Proteins on DNA 2 hours after synthesis in murine polyomavirus-infected mouse embryonic fibroblasts (iPOND pulse-chase) (rows 1–176 of 353)

Polyomavirus-infected mouse embryonic fibroblasts were labelled for 30 minutes with EdU at 28 hours after infection, then chased for 2 hours in medium with thymidine before crosslinking. Biotin was attached to EdU-containing DNA, which was captured on streptavidin beads together with bound proteins (iPOND). Control cells received DMSO instead of EdU and went through the same chase. Enrichment over the control points to proteins that remain on, or are recruited to, DNA in the hours after it is copied.

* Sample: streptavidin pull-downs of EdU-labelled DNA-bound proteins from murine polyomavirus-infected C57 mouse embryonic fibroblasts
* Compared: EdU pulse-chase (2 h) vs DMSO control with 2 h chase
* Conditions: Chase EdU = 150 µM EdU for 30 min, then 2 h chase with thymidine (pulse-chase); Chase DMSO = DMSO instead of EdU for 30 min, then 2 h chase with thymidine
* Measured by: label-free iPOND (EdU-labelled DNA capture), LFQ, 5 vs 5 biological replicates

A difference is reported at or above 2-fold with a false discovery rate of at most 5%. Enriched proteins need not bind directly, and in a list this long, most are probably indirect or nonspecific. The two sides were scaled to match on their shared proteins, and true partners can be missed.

Of 2075 proteins compared, 353 were enriched.

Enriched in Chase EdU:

| Gene | Protein id | Description | Organism | Factor | Replicates agreeing |
| --- | --- | --- | --- | --- | --- |
| Atad2 | Q8CDM1 | ATPase family AAA domain-containing protein 2 | Mus musculus | 210-fold | 5/5 |
| Incenp | Q9WU62 | Inner centromere protein | Mus musculus | 93-fold | 5/5 |
| Dnmt1 | P13864 | DNA (cytosine-5)-methyltransferase 1 | Mus musculus | 65-fold | 5/5 |
| Sun1 | Q9D666 | SUN domain-containing protein 1 | Mus musculus | 65-fold | 5/5 |
| Msh2 | P43247 | DNA mismatch repair protein Msh2 | Mus musculus | 59-fold | 5/5 |
| Lemd3 | Q9WU40 | Inner nuclear membrane protein Man1 | Mus musculus | 56-fold | 5/5 |
| Uhrf1 | Q8VDF2 | E3 ubiquitin-protein ligase UHRF1 | Mus musculus | 56-fold | 5/5 |
| Tpx2 | A2APB8 | Targeting protein for Xklp2 | Mus musculus | 54-fold | 5/5 |
| Smchd1 | Q6P5D8 | Structural maintenance of chromosomes flexible hinge domain-containing protein 1 | Mus musculus | 52-fold | 5/5 |
| Adnp | Q9Z103 | Activity-dependent neuroprotector homeobox protein | Mus musculus | 52-fold | 5/5 |
| Atrx | Q61687 | Transcriptional regulator ATRX | Mus musculus | 51-fold | 5/5 |
| Pds5b | Q4VA53 | Sister chromatid cohesion protein PDS5 homolog B | Mus musculus | 42-fold | 5/5 |
| Kifc1 | Q9QWT9 | Kinesin-like protein KIFC1 | Mus musculus | 39-fold | 5/5 |
| Lmnb2 | P21619 | Lamin-B2 | Mus musculus | 37-fold | 5/5 |
| Pcna | P17918 | Proliferating cell nuclear antigen | Mus musculus | 33-fold | 5/5 |
| Mki67 | E9PVX6 | Proliferation marker protein Ki-67 | Mus musculus | 33-fold | 5/5 |
| Baz1b | Q9Z277 | Tyrosine-protein kinase BAZ1B | Mus musculus | 31-fold | 5/5 |
| Kif20a | P97329 | Kinesin-like protein KIF20A | Mus musculus | 29-fold | 5/5 |
| Rad21 | Q61550 | Double-strand-break repair protein rad21 homolog | Mus musculus | 27-fold | 5/5 |
| Mdc1 | Q5PSV9 | Mediator of DNA damage checkpoint protein 1 | Mus musculus | 27-fold | 5/5 |
| Top2b | Q64511 | DNA topoisomerase 2-beta | Mus musculus | 24-fold | 5/5 |
| P03097 | P03097 | Minor capsid protein VP2 | Murine polyomavirus | 24-fold | 5/5 |
| Ahctf1 | Q8CJF7 | Protein ELYS | Mus musculus | 21-fold | 5/5 |
| Anln | Q8K298 | Anillin | Mus musculus | 21-fold | 5/5 |
| Kif4 | P33174 | Chromosome-associated kinesin KIF4 | Mus musculus | 21-fold | 5/5 |
| Top2a | Q01320 | DNA topoisomerase 2-alpha | Mus musculus | 20-fold | 5/5 |
| Stag1 | Q9D3E6 | Cohesin subunit SA-1 | Mus musculus | 20-fold | 5/5 |
| Fen1 | P39749 | Flap endonuclease 1 | Mus musculus | 18-fold | 5/5 |
| Hp1bp3 | Q3TEA8 | Heterochromatin protein 1-binding protein 3 | Mus musculus | 17-fold | 5/5 |
| Parp1 | P11103 | Poly [ADP-ribose] polymerase 1 | Mus musculus | 17-fold | 5/5 |
| Nup50 | Q9JIH2 | Nuclear pore complex protein Nup50 | Mus musculus | 17-fold | 5/5 |
| H1-1 | P43275 | Histone H1.1 | Mus musculus | 16-fold | 5/5 |
| Nup205 | B9EJ54 | Nucleoporin 205 | Mus musculus | 15-fold | 5/5 |
| Bod1l | E9Q6J5 | Biorientation of chromosomes in cell division protein 1-like 1 | Mus musculus | 15-fold | 5/5 |
| P0DOJ5 | P0DOJ5 | Large T antigen | Murine polyomavirus | 14-fold | 5/5 |
| Pds5a | Q6A026 | Sister chromatid cohesion protein PDS5 homolog A | Mus musculus | 14-fold | 5/5 |
| Msh6 | P54276 | DNA mismatch repair protein Msh6 | Mus musculus | 14-fold | 5/5 |
| Mcm4 | P49717 | DNA replication licensing factor MCM4 | Mus musculus | 14-fold | 5/5 |
| Nup107 | Q8BH74 | Nuclear pore complex protein Nup107 | Mus musculus | 14-fold | 5/5 |
| Chd4 | Q6PDQ2 | Chromodomain-helicase-DNA-binding protein 4 | Mus musculus | 14-fold | 5/5 |
| H2az2/H2az1 | Q3THW5 | Histone H2A.V | Mus musculus | 13-fold | 5/5 |
| Cbx5 | Q61686 | Chromobox protein homolog 5 | Mus musculus | 13-fold | 5/5 |
| Gtf2i | Q9ESZ8 | General transcription factor II-I | Mus musculus | 13-fold | 5/5 |
| Rfc4 | Q99J62 | Replication factor C subunit 4 | Mus musculus | 13-fold | 5/5 |
| Xpo5 | Q924C1 | Exportin-5 | Mus musculus | 13-fold | 5/5 |
| Nup153 | E9Q3G8 | Nuclear pore complex protein Nup153 | Mus musculus | 13-fold | 5/5 |
| Ubtf | P25976 | Nucleolar transcription factor 1 | Mus musculus | 13-fold | 5/5 |
| Hmgb2 | P30681 | High mobility group protein B2 | Mus musculus | 13-fold | 5/5 |
| Tor1aip1 | Q921T2 | Torsin-1A-interacting protein 1 | Mus musculus | 13-fold | 5/5 |
| Smc3 | Q9CW03 | Structural maintenance of chromosomes protein 3 | Mus musculus | 12-fold | 5/5 |
| Dek | Q7TNV0 | Protein DEK | Mus musculus | 12-fold | 5/5 |
| Kif23 | E9Q5G3 | Kinesin-like protein KIF23 | Mus musculus | 12-fold | 5/5 |
| Set | Q9EQU5 | Protein SET | Mus musculus | 12-fold | 5/5 |
| Vrk1 | Q80X41 | Serine/threonine-protein kinase VRK1 | Mus musculus | 12-fold | 5/5 |
| Smarca5 | Q91ZW3 | SWI/SNF-related matrix-associated actin-dependent regulator of chromatin subfamily A member 5 | Mus musculus | 12-fold | 5/5 |
| P49302 | P49302 | Capsid protein VP1 | Murine polyomavirus | 12-fold | 5/5 |
| Nop2 | Q922K7 | 28S rRNA (cytosine-C(5))-methyltransferase | Mus musculus | 12-fold | 5/5 |
| Hat1 | Q8BY71 | Histone acetyltransferase type B catalytic subunit | Mus musculus | 12-fold | 4/4 |
| Mecp2 | Q9Z2D6 | Methyl-CpG-binding protein 2 | Mus musculus | 12-fold | 5/5 |
| Lig1 | P37913 | DNA ligase 1 | Mus musculus | 12-fold | 5/5 |
| Mad1l1 | Q9WTX8 | Mitotic spindle assembly checkpoint protein MAD1 | Mus musculus | 11-fold | 5/5 |
| Mcm5 | P49718 | DNA replication licensing factor MCM5 | Mus musculus | 11-fold | 5/5 |
| Nusap1 | Q9ERH4 | Nucleolar and spindle-associated protein 1 | Mus musculus | 11-fold | 5/5 |
| Psip1 | Q99JF8 | PC4 and SFRS1-interacting protein | Mus musculus | 11-fold | 5/5 |
| Smarca4 | Q3TKT4 | SWI/SNF-related matrix-associated actin-dependent regulator of chromatin subfamily A member 4 | Mus musculus | 11-fold | 5/5 |
| Polr2b | Q8CFI7 | DNA-directed RNA polymerase II subunit RPB2 | Mus musculus | 11-fold | 5/5 |
| Supt5h | O55201 | Transcription elongation factor SPT5 | Mus musculus | 11-fold | 5/5 |
| Aurkb | O70126 | Aurora kinase B | Mus musculus | 11-fold | 5/5 |
| Usp7 | Q6A4J8 | Ubiquitin carboxyl-terminal hydrolase 7 | Mus musculus | 11-fold | 5/5 |
| Nup98 | Q6PFD9 | Nuclear pore complex protein Nup98-Nup96 | Mus musculus | 11-fold | 4/5 |
| Rtf1 | A2AQ19 | RNA polymerase-associated protein RTF1 homolog | Mus musculus | 11-fold | 5/5 |
| Lbr | Q3U9G9 | Delta(14)-sterol reductase LBR | Mus musculus | 11-fold | 5/5 |
| Exosc10 | P56960 | Exosome complex component 10 | Mus musculus | 10-fold | 5/5 |
| Hist1h2af/Hist1h2ap/Hist1h2ao/… | Q8CGP5 | Histone H2A type 1-F | Mus musculus | 10-fold | 5/5 |
| Lmnb1 | P14733 | Lamin-B1 | Mus musculus | 9.9-fold | 5/5 |
| Emd | O08579 | Emerin | Mus musculus | 9.9-fold | 5/5 |
| H1-5 | P43276 | Histone H1.5 | Mus musculus | 9.8-fold | 5/5 |
| Parp3 | Q3ULW8 | Protein mono-ADP-ribosyltransferase PARP3 | Mus musculus | 9.8-fold | 5/5 |
| Smc1a | Q9CU62 | Structural maintenance of chromosomes protein 1A | Mus musculus | 9.6-fold | 5/5 |
| Nup58 | Q8R332 | Nucleoporin p58/p45 | Mus musculus | 9.6-fold | 5/5 |
| Ssrp1 | Q08943 | FACT complex subunit SSRP1 | Mus musculus | 9.5-fold | 5/5 |
| Mta2 | Q9R190 | Metastasis-associated protein MTA2 | Mus musculus | 9.4-fold | 5/5 |
| Cbx3 | P23198 | Chromobox protein homolog 3 | Mus musculus | 9.3-fold | 5/5 |
| Ddx42 | Q810A7 | ATP-dependent RNA helicase DDX42 | Mus musculus | 9.2-fold | 5/5 |
| Rad50 | P70388 | DNA repair protein RAD50 | Mus musculus | 9.2-fold | 5/5 |
| Rfc1 | P35601 | Replication factor C subunit 1 | Mus musculus | 9.1-fold | 5/5 |
| Rbm25 | B2RY56 | RNA-binding protein 25 | Mus musculus | 9.1-fold | 5/5 |
| Tmpo | Q61033 | Lamina-associated polypeptide 2, isoforms alpha/zeta | Mus musculus | 9.1-fold | 5/5 |
| Rbbp7 | Q60973 | Histone-binding protein RBBP7 | Mus musculus | 9-fold | 5/5 |
| Smarce1 | O54941 | SWI/SNF-related matrix-associated actin-dependent regulator of chromatin subfamily E member 1 | Mus musculus | 8.9-fold | 5/5 |
| Trip12 | G5E870 | E3 ubiquitin-protein ligase TRIP12 | Mus musculus | 8.9-fold | 5/5 |
| Smarcc1 | P97496 | SWI/SNF complex subunit SMARCC1 | Mus musculus | 8.9-fold | 4/5 |
| Syne3 | Q4FZC9 | Nesprin-3 | Mus musculus | 8.7-fold | 5/5 |
| Nup155 | Q99P88 | Nuclear pore complex protein Nup155 | Mus musculus | 8.7-fold | 5/5 |
| Nxf1 | Q99JX7 | Nuclear RNA export factor 1 | Mus musculus | 8.5-fold | 5/5 |
| Lmna | P48678 | Prelamin-A/C | Mus musculus | 8.5-fold | 5/5 |
| Npm3 | Q9CPP0 | Nucleoplasmin-3 | Mus musculus | 8.5-fold | 4/4 |
| Dis3 | Q9CSH3 | Exosome complex exonuclease RRP44 | Mus musculus | 8.5-fold | 5/5 |
| Stag2 | O35638 | Cohesin subunit SA-2 | Mus musculus | 8.5-fold | 5/5 |
| Gmps | Q3THK7 | GMP synthase [glutamine-hydrolyzing] | Mus musculus | 8.4-fold | 5/5 |
| Gatad2b | Q8VHR5 | Transcriptional repressor p66-beta | Mus musculus | 8.4-fold | 5/5 |
| H1-4 | P43274 | Histone H1.4 | Mus musculus | 8.4-fold | 5/5 |
| Supt16h | Q920B9 | FACT complex subunit SPT16 | Mus musculus | 8.4-fold | 5/5 |
| Nup188 | Q6ZQH8 | Nucleoporin NUP188 | Mus musculus | 8.3-fold | 4/4 |
| Pola1 | P33609 | DNA polymerase alpha catalytic subunit | Mus musculus | 8.3-fold | 5/5 |

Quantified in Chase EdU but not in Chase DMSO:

| Gene | Accession | Protein | Replicates detected |
| --- | --- | --- | --- |
| Ctdspl2 | Q8BG15 | CTD small phosphatase-like protein 2 | 5/5 |
| Mettl16 | Q9CQG2 | RNA N(6)-adenosine-methyltransferase METTL16 | 4/5 |
| Spin1 | Q61142 | Spindlin-1 | 4/5 |
| Sumo2 | P61957 | Small ubiquitin-related modifier 2 | 5/5 |
| Cdca8 | Q8BHX3 | Borealin | 5/5 |
| Egr1 | P08046 | Early growth response protein 1 | 4/5 |
| Cenpc | P49452 | Centromere protein C | 4/5 |
| Ppp1cc | P63087 | Serine/threonine-protein phosphatase PP1-gamma catalytic subunit | 4/5 |
| Cdyl | Q9WTK2 | Chromodomain Y-like protein | 4/5 |
| Sgo1 | Q9CXH7 | Shugoshin 1 | 5/5 |
| Zfp512b | B7ZCR6 | Zinc finger protein 512B | 5/5 |
| Bard1 | O70445 | BRCA1-associated RING domain protein 1 | 4/5 |
| Pimreg | Q8BFY7 | Protein PIMREG | 4/5 |
| Esco2 | Q8CIB9 | N-acetyltransferase ESCO2 | 4/5 |
| Rpa3 | Q9CQ71 | Replication protein A 14 kDa subunit | 4/5 |
| Steep1 | Q8VDP2 | STING ER exit protein | 5/5 |
| Cdca5 | Q9CPY3 | Sororin | 5/5 |
| Dnajc8 | Q6NZB0 | DnaJ homolog subfamily C member 8 | 5/5 |
| Rybp | Q8CCI5 | RING1 and YY1-binding protein | 4/5 |
| Rnps1 | Q99M28 | RNA-binding protein with serine-rich domain 1 | 4/5 |
| Chek1 | O35280 | Serine/threonine-protein kinase Chk1 | 4/5 |
| Eny2 | Q9JIX0 | Transcription and mRNA export factor ENY2 | 4/5 |
| Tra2a | Q6PFR5 | Transformer-2 protein homolog alpha | 4/5 |
| Rad18 | Q9QXK2 | E3 ubiquitin-protein ligase RAD18 | 4/5 |
| Fancd2 | Q80V62 | Fanconi anemia group D2 protein homolog | 4/5 |
| Cenpa | O35216 | Histone H3-like centromeric protein A | 4/5 |
| Chaf1a | Q9QWF0 | Chromatin assembly factor 1 subunit A | 5/5 |
| Rcc1 | Q8VE37 | Regulator of chromosome condensation | 5/5 |
| Suz12 | Q80U70 | Polycomb protein Suz12 | 5/5 |
| Kif22 | Q3V300 | Kinesin-like protein KIF22 | 5/5 |
| Hjurp | Q6PG16 | Holliday junction recognition protein | 4/5 |
| Dr1 | Q91WV0 | Protein Dr1 | 4/5 |
| Brca1 | P48754 | Breast cancer type 1 susceptibility protein homolog | 5/5 |
| Sap30l | Q5SQF8 | Histone deacetylase complex subunit SAP30L | 4/5 |
| Mastl | Q8C0P0 | Serine/threonine-protein kinase greatwall | 4/5 |
| Terf2 | O35144 | Telomeric repeat-binding factor 2 | 5/5 |
| Topbp1 | Q6ZQF0 | DNA topoisomerase 2-binding protein 1 | 5/5 |
| Rad51ap1 | Q8C551 | RAD51-associated protein 1 | 4/5 |
| Xrcc1 | Q60596 | DNA repair protein XRCC1 | 5/5 |
| Wbp4 | Q61048 | WW domain-binding protein 4 | 4/5 |
| Coil | Q5SU73 | Coilin | 4/5 |
| Zmat2 | Q9CPW7 | Zinc finger matrin-type protein 2 | 4/5 |
| Clspn | Q80YR7 | Claspin | 4/5 |
| Nifk | Q91VE6 | MKI67 FHA domain-interacting nucleolar phosphoprotein | 4/5 |
| Arhgap11a | Q80Y19 | Rho GTPase-activating protein 11A | 4/5 |
| Ncbp2 | Q9CQ49 | Nuclear cap-binding protein subunit 2 | 4/5 |
| Nop9 | Q8BMC4 | Nucleolar protein 9 | 4/5 |
| Kif18b | Q6PFD6 | Kinesin-like protein KIF18B | 5/5 |
| Morf4l2 | Q9R0Q4 | Mortality factor 4-like protein 2 | 5/5 |
| Ddx10 | Q80Y44 | Probable ATP-dependent RNA helicase DDX10 | 4/5 |
| Mphosph8 | Q3TYA6 | M-phase phosphoprotein 8 | 4/5 |
| Ndc1 | Q8VCB1 | Nucleoporin NDC1 | 4/5 |
| Smarcd3 | Q6P9Z1 | SWI/SNF-related matrix-associated actin-dependent regulator of chromatin subfamily D member 3 | 4/5 |
| Ezh2 | Q61188 | Histone-lysine N-methyltransferase EZH2 | 4/5 |
| Rbm27 | Q5SFM8 | RNA-binding protein 27 | 4/5 |
| Isy1 | Q69ZQ2 | Pre-mRNA-splicing factor ISY1 homolog | 4/5 |
| Baz1a | O88379 | Bromodomain adjacent to zinc finger domain protein 1A | 5/5 |
| Rpp30 | O88796 | Ribonuclease P protein subunit p30 | 5/5 |
| Prkag2 | Q91WG5 | 5'-AMP-activated protein kinase subunit gamma-2 | 4/5 |
| Nucks1 | Q80XU3 | Nuclear ubiquitous casein and cyclin-dependent kinase substrate 1 | 4/5 |
| Safb2 | Q80YR5 | Scaffold attachment factor B2 | 4/5 |
| Nsd3 | Q6P2L6 | Histone-lysine N-methyltransferase NSD3 | 5/5 |
| Nvl | Q9DBY8 | Nuclear valosin-containing protein-like | 4/5 |
| Exosc2 | Q8VBV3 | Exosome complex component RRP4 | 4/5 |
| Bud31 | Q6PGH1 | Protein BUD31 homolog | 4/5 |
| Trmt1 | Q3TX08 | tRNA (guanine(26)-N(2))-dimethyltransferase | 4/5 |
| Hpf1 | Q8CFE2 | Histone PARylation factor 1 | 4/5 |
| Rif1 | Q6PR54 | Telomere-associated protein RIF1 | 5/5 |
| Phf6 | Q9D4J7 | PHD finger protein 6 | 5/5 |
| Tsr1 | Q5SWD9 | Pre-rRNA-processing protein TSR1 homolog | 5/5 |
| Rsf1 | E9PWW9 | Remodeling and spacing factor 1 | 4/5 |

Besides replication and maintenance factors such as PCNA, Fen1, Dnmt1 and Uhrf1, the enriched proteins include cohesin components (Rad21, Stag1, Pds5b), topoisomerases 2-alpha and 2-beta, and the nuclear envelope proteins Sun1, Lemd3 and lamin B2. The viral minor capsid protein VP2 is also enriched, as are several chromosome passenger and centromere proteins (Incenp, Cdca8, Cenpc, Sgo1). Because EdU labels all newly made DNA, the captured proteins may be bound to host chromosomes as well as viral genomes.